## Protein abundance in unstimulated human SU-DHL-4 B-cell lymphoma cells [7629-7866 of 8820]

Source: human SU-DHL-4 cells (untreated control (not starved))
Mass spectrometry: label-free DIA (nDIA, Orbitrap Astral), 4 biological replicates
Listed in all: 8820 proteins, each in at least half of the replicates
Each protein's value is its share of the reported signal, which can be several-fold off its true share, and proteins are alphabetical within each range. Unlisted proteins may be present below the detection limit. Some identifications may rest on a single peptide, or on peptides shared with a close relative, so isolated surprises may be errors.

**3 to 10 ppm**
gene name	protein
ABHD3	Phospholipase ABHD3
ANKRD39	Ankyrin repeat domain-containing protein 39
ASB7	Ankyrin repeat and SOCS box protein 7
BICRAL	BRD4-interacting chromatin-remodeling complex-associated protein-like
BOD1	Biorientation of chromosomes in cell division protein 1
CAMSAP2	Calmodulin-regulated spectrin-associated protein 2
CCNT2	Cyclin-T2
CEP295	Centrosomal protein of 295 kDa
CINP	Cyclin-dependent kinase 2-interacting protein
CNNM2	Metal transporter CNNM2
CSNK1A1L	Casein kinase I isoform alpha-like
DMTN	Dematin
DOLK	Dolichol kinase
DSTYK	Dual serine/threonine and tyrosine protein kinase
ERG	Transcriptional regulator ERG
FBXL2	F-box/LRR-repeat protein 2
FOXN2	Forkhead box protein N2
GALNT10	Polypeptide N-acetylgalactosaminyltransferase 10
GLIPR1	Glioma pathogenesis-related protein 1
GUCD1	Protein GUCD1
HAVCR2	Hepatitis A virus cellular receptor 2
HIVEP3	Transcription factor HIVEP3
HOMEZ	Homeobox and leucine zipper protein Homez
HOOK2	Protein Hook homolog 2
IDNK	Probable gluconokinase
INO80B	INO80 complex subunit B
INTS6L	Integrator complex subunit 6-like
IPMK	Inositol polyphosphate multikinase
KCTD20	BTB/POZ domain-containing protein KCTD20
KLHL9	Kelch-like protein 9
LIAS	Lipoyl synthase, mitochondrial
LRIG1	Leucine-rich repeats and immunoglobulin-like domains protein 1
MCF2L	Guanine nucleotide exchange factor DBS
MFAP4	Microfibril-associated glycoprotein 4
MIB2	E3 ubiquitin-protein ligase MIB2
NAT9	Alpha/beta-tubulin-N-acetyltransferase 9
NBDY	Negative regulator of P-body association
NR1H2	Oxysterols receptor LXR-beta
NUDT7	Peroxisomal coenzyme A diphosphatase NUDT7
PDE8A	High affinity cAMP-specific and IBMX-insensitive 3',5'-cyclic phosphodiesterase 8A
PHYH	Phytanoyl-CoA dioxygenase, peroxisomal
PIGB	GPI alpha-1,2-mannosyltransferase 3
PIGG	GPI ethanolamine phosphate transferase 2, catalytic subunit
PITX1	Pituitary homeobox 1
PLA2G6	85/88 kDa calcium-independent phospholipase A2
POLL	DNA polymerase lambda
PPFIA3	Liprin-alpha-3
PVRIG	Transmembrane protein PVRIG
PWWP3A	PWWP domain-containing DNA repair factor 3A
RAD54L	DNA repair and recombination protein RAD54-like
RNF13	E3 ubiquitin-protein ligase RNF13
RXYLT1	Ribitol-5-phosphate xylosyltransferase 1
SERINC5	Serine incorporator 5
SLC8A1	Sodium/calcium exchanger 1
SMPD1	Sphingomyelin phosphodiesterase
SRSF8	Serine/arginine-rich splicing factor 8
STN1	CST complex subunit STN1
SUPT3H	Transcription initiation protein SPT3 homolog
TOPORS	E3 ubiquitin-protein ligase Topors
TPST1	Protein-tyrosine sulfotransferase 1
TRAPPC14	Trafficking protein particle complex subunit 14
USF3	Basic helix-loop-helix domain-containing protein USF3
USP45	Ubiquitin carboxyl-terminal hydrolase 45
WHR1	Winged helix repair factor 1
YIPF1	Protein YIPF1
ZBED4	Zinc finger BED domain-containing protein 4
ZBTB12	Zinc finger and BTB domain-containing protein 12
ZCCHC7	Zinc finger CCHC domain-containing protein 7
ZDHHC4	Palmitoyltransferase ZDHHC4
ZNF100	Zinc finger protein 100
ZNF280D	Zinc finger protein 280D
ZNF296	Zinc finger protein 296
ZNF417	Zinc finger protein 417
ZNF526	Zinc finger protein 526
ZNF646	Zinc finger protein 646
ZNF654	Zinc finger protein 654
ZNF761	Zinc finger protein 761
ZNF777	Zinc finger protein 777

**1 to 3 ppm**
gene name	description
ABCB4	Phosphatidylcholine translocator ABCB4
ADAT1	tRNA-specific adenosine deaminase 1
AEBP2	Zinc finger protein AEBP2
AFF2	AF4/FMR2 family member 2
APOBR	Apolipoprotein B receptor
ARID3A	AT-rich interactive domain-containing protein 3A
ARMC7	Armadillo repeat-containing protein 7
ATP10D	Phospholipid-transporting ATPase VD
ATP13A2	Polyamine-transporting ATPase 13A2
BAG3	BAG family molecular chaperone regulator 3
BCLAF3	BCLAF1 and THRAP3 family member 3
BGN	Biglycan
BIRC3	Baculoviral IAP repeat-containing protein 3
BMP7	Bone morphogenetic protein 7
BTBD10	BTB/POZ domain-containing protein 10
BTN2A1	Butyrophilin subfamily 2 member A1
BUB1	Mitotic checkpoint serine/threonine-protein kinase BUB1
C2CD3	C2 domain-containing protein 3
CCNE2	G1/S-specific cyclin-E2
CDCA7	Cell division cycle-associated protein 7
CDIN1	CDAN1-interacting nuclease 1
CEBPB	CCAAT/enhancer-binding protein beta
CEP104	Centrosomal protein of 104 kDa
CEP83	Centrosomal protein of 83 kDa
CFAP97	Cilia- and flagella-associated protein 97
CLEC2D	C-type lectin domain family 2 member D
CLN8	Protein CLN8
COL1A1	Collagen alpha-1(I) chain
COP1	E3 ubiquitin-protein ligase COP1
COQ10B	Coenzyme Q-binding protein COQ10 homolog B, mitochondrial
CPAP	Centrosomal P4.1-associated protein
CRACD	Capping protein-inhibiting regulator of actin dynamics
CUL9	Cullin-9
DAB2IP	Disabled homolog 2-interacting protein
DBF4	Protein DBF4 homolog A
DDIT4	DNA damage-inducible transcript 4 protein
DDX11	ATP-dependent DNA helicase DDX11
DPF1	Zinc finger protein neuro-d4
DPH7	Diphthine methyltransferase
DTWD1	tRNA-uridine aminocarboxypropyltransferase 1
ENTR1	Endosome-associated-trafficking regulator 1
ETV3	ETS translocation variant 3
EVI5	Ecotropic viral integration site 5 protein homolog
FADS1	Acyl-CoA (8-3)-desaturase
FAM185A	Protein FAM185A
FANCF	Fanconi anemia group F protein
FBXO25	F-box only protein 25
FBXO33	F-box only protein 33
FER	Tyrosine-protein kinase Fer
FOXM1	Forkhead box protein M1
FOXN3	Forkhead box protein N3
GCH1	GTP cyclohydrolase 1
GGNBP2	Gametogenetin-binding protein 2
GLCE	D-glucuronyl C5-epimerase
GLRX2	Glutaredoxin-2, mitochondrial
GNA12	Guanine nucleotide-binding protein subunit alpha-12
GRK5	G protein-coupled receptor kinase 5
HELQ	Helicase POLQ-like
HMGCR	3-hydroxy-3-methylglutaryl-coenzyme A reductase
ID3	DNA-binding protein inhibitor ID-3
IL1RAP	Interleukin-1 receptor accessory protein
IL4I1	L-amino-acid oxidase
IQCD	Dynein regulatory complex protein 10
ISL2	Insulin gene enhancer protein ISL-2
ITGB3BP	Centromere protein R
KIF21B	Kinesin-like protein KIF21B
LARGE1	Xylosyl- and glucuronyltransferase LARGE1
LCP2	Lymphocyte cytosolic protein 2
LHFPL2	LHFPL tetraspan subfamily member 2 protein
LIPT2	Octanoyl-[acyl-carrier-protein]:protein N-octanoyltransferase LIPT2, mitochondrial
LRP8	Low-density lipoprotein receptor-related protein 8
LRRC23	Leucine-rich repeat-containing protein 23
LRRC28	Leucine-rich repeat-containing protein 28
LYSMD3	LysM and putative peptidoglycan-binding domain-containing protein 3
MACIR	Macrophage immunometabolism regulator
MARCHF1	E3 ubiquitin-protein ligase MARCHF1
MCPH1	Microcephalin
MCTS2	Malignant T-cell-amplified sequence 2
MFNG	Beta-1,3-N-acetylglucosaminyltransferase manic fringe
MFSD12	Major facilitator superfamily domain-containing protein 12
MFSD3	Major facilitator superfamily domain-containing protein 3
MFSD8	Major facilitator superfamily domain-containing protein 8
MINDY2	Ubiquitin carboxyl-terminal hydrolase MINDY-2
MYL4	Myosin light chain 4
NAGLU	Alpha-N-acetylglucosaminidase
NCR3LG1	Natural cytotoxicity triggering receptor 3 ligand 1
NDRG4	Protein NDRG4
NEK4	Serine/threonine-protein kinase Nek4
NFAT5	Nuclear factor of activated T-cells 5
NLRC5	Protein NLRC5
NSG1	Neuronal vesicle trafficking-associated protein 1
OCC1	Overexpressed in colon carcinoma 1 protein
ORAI1	Calcium release-activated calcium channel protein 1
OTUD5	OTU domain-containing protein 5
PAGR1	PAXIP1-associated glutamate-rich protein 1
PAIP2	Polyadenylate-binding protein-interacting protein 2
PALS1	Protein PALS1
PCDHGA11	Protocadherin gamma-A11
PELI1	E3 ubiquitin-protein ligase pellino homolog 1
PET117	Protein PET117 homolog, mitochondrial
PLCD1	1-phosphatidylinositol 4,5-bisphosphate phosphodiesterase delta-1
POLR3H	DNA-directed RNA polymerase III subunit RPC8
PPM1D	Protein phosphatase 1D
PRKAB2	5'-AMP-activated protein kinase subunit beta-2
PTAFR	Platelet-activating factor receptor
RASGRP1	RAS guanyl-releasing protein 1
RBIS	Ribosomal biogenesis factor
RECK	Reversion-inducing cysteine-rich protein with Kazal motifs
REV1	DNA repair protein REV1
RGL2	Ral guanine nucleotide dissociation stimulator-like 2
RHOQ	Rho-related GTP-binding protein RhoQ
RITA1	RBPJ-interacting and tubulin-associated protein 1
RUBCNL	Protein associated with UVRAG as autophagy enhancer
S1PR2	Sphingosine 1-phosphate receptor 2
SFMBT1	Scm-like with four MBT domains protein 1
SKIL	Ski-like protein
SLC39A8	Metal cation symporter ZIP8
SMIM19	Small integral membrane protein 19
SMIM26	Small integral membrane protein 26
SNX22	Sorting nexin-22
SPA17	Sperm surface protein Sp17
SREK1IP1	Protein SREK1IP1
SS18L2	SS18-like protein 2
STK35	Serine/threonine-protein kinase 35
SUSD3	Sushi domain-containing protein 3
SUSD6	Sushi domain-containing protein 6
TAF11	Transcription initiation factor TFIID subunit 11
TAFAZZIN	Tafazzin
TAGAP	T-cell activation Rho GTPase-activating protein
TBC1D2	TBC1 domain family member 2A
TBCCD1	TBCC domain-containing protein 1
TCF19	Transcription factor 19
TIGD2	Tigger transposable element-derived protein 2
TMCO6	Transmembrane and coiled-coil domain-containing protein 6
TMEM161B	Transmembrane protein 161B
TMEM231	Transmembrane protein 231
TMEM35B	Transmembrane protein 35B
TMEM63C	Osmosensitive cation channel TMEM63C
TNFAIP3	Tumor necrosis factor alpha-induced protein 3
TRDMT1	tRNA (cytosine(38)-C(5))-methyltransferase
TRMT44	Probable tRNA (uracil-O(2)-)-methyltransferase
TTC21B	Tetratricopeptide repeat protein 21B
TXLNB	Beta-taxilin
USP9Y	Ubiquitin carboxyl-terminal hydrolase 9Y
VPS54	Vacuolar protein sorting-associated protein 54
WIPI1	WD repeat domain phosphoinositide-interacting protein 1
ZBTB48	Zinc finger and BTB domain-containing protein 48
ZDHHC18	Palmitoyltransferase ZDHHC18
ZFP36L2	mRNA decay activator protein ZFP36L2
ZMAT5	Zinc finger matrin-type protein 5
ZNF107	Zinc finger protein 107
ZNF184	Zinc finger protein 184
ZNF410	Zinc finger protein 410
ZNF420	Zinc finger protein 420
ZNF431	Zinc finger protein 431
ZNF445	Zinc finger protein 445
ZNF518A	Zinc finger protein 518A
ZNF845	Zinc finger protein 845
ZNF91	Zinc finger protein 91
ZSCAN25	Zinc finger and SCAN domain-containing protein 25